Felis catus Very-long-chain (3R)-3-hydroxyacyl-CoA dehydratase (HACD3)

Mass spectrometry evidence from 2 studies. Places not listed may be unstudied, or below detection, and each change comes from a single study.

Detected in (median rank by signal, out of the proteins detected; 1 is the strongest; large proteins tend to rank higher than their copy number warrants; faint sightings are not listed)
- renal cortex | #1400 of 2600 (1 study)
- oocytes | #1800 of 3200 (1 study)
- renal medulla | #1700 of 2400 (1 study)